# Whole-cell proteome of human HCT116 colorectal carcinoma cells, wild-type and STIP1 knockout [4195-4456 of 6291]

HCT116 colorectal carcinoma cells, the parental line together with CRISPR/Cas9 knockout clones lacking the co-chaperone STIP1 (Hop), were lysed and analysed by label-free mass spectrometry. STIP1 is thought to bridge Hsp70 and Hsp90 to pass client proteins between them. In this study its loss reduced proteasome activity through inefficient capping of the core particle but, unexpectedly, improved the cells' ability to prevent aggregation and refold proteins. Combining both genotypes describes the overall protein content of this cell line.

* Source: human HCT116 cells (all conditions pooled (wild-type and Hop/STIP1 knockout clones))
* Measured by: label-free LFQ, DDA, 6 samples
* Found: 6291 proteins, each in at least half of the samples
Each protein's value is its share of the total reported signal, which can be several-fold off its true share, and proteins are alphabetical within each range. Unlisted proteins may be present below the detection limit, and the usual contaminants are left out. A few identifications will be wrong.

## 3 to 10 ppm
ADAM17; ADNP2; AIF1L; ANAPC16; ANAPC4; ANKZF1; AP2S1; APOBEC3F; APOOL; ARGLU1; ARHGAP11A; ARHGEF11; ARHGEF5; ARIH2; ATG9A; ATN1; ATP5IF1; ATP5MF; AUH; BABAM1; BAG4; BCAS3; BCS1L; BUB1; C1orf174; CACNA2D2; CALCOCO2.
CARS2; CASC3; CASKIN2; CASP2; CCNH; CCS; CD320; CD40; CD63; CDC16; CDC23; CDC37L1; CDCA7L; CDK8; CEP170B; CHD2; CHDH; CHMP2A; CHMP6; CIAO3; CIT; CLASP2; CLMN; CLP1; CNOT10; COQ8B; CST3.
CYFIP2; DGKA; DHRS4; DIAPH3; DMAP1; DNAH14; DTD1; DUSP9; E4F1; ECT2; EEFSEC; EIF1B; ELL; ENDOG; EPHA1; ERAP1; ESS2; EXOG; EXT2; FAM107B; FAM118B; FBXO11; FBXO44; FHOD1; FMNL3; FNBP4; FOXK2.
FRMD8; FSAF1; GCAT; GEMIN7; GMEB2; GPALPP1; GPATCH1; GULP1; HACL1; HAUS3; HAUS6; HAUS8; HEATR5B; HELZ2; HEXA; HID1; HIRA; HJURP; HMG20B; HS2ST1; IAH1; ICAM1; IFT74; INPPL1; IRF6; ISCA2; KAT8.
KIN; KMT2D; KNL1; KNSTRN; LCMT1; LNPK; LRIF1; LRRC57; LRSAM1; LYRM4; MAFG; MAP3K7; MAP4K2; MAP4K5; MCCC1; MED16; MED21; MED22; MEN1; MFSD10; MKRN2; MND1; MRM1; MRPL21; MRPL35; MSRA; MTIF3.
MTMR1; MTO1; NABP2; NCAPH2; NDE1; NDUFA11; NECTIN3; NEK7; NEPRO; NISCH; NME3; NT5C3B; NUP42; NVL; OCRL; ODR4; OSBPL10; OTUD7B; PANK4; PATL1; PDE4DIP; PEX5; PHF23; PIAS1; PIAS4; PLD2; PLEKHF2.
PLEKHG3; PLOD2; POLR2M; POP7; PPM1F; PPP1R21; PPP2R5C; PPP6R2; PSME3IP1; PTDSS1; PTGR2; PTPN2; QPCTL; RAB12; RAB31; RABEPK; RABGAP1; RAD54B; RAP2C; RAPH1; RBCK1; RBM6; RBSN; RCHY1; RELL1; RHBDF2; RIC8A.
RIN1; RIOK1; RNASEH2B; RNF25; RPUSD4; RRM2B; RSBN1L; RUNX3/RUNX2; RWDD1; RYBP; SAMD1; SCO2; SETDB1; SEZ6L2; SFXN4; SGF29; SIL1; SIRPA; SLBP; SLC30A7; SLC39A6; SLC7A1; SLMAP; SNF8; SPTBN2; SRFBP1; STX3.
STX8; STXBP3; SUMF1; SURF2; SYNE1; TAP2; TBC1D8B; TBC1D9B; TIAM1; TIMM29; TIMP1; TIPIN; TMEM132A; TMEM230; TMEM263; TMEM30A; TMEM41A; TMEM70; TMSB15B/TMSB15A; TPM3; TRADD; TRIM26; TRIM65; TRMT61A; TRPT1; UBE2L6; UGT8.
USP47; UXS1; VPS13D; VPS16; VPS35L; VPS37A; WDR89; WLS; XRN1; ZBTB11; ZBTB21; ZBTB7B; ZCRB1; ZDHHC5; ZFAND6; ZMIZ2; ZNF579; ZNF593; ZNF687.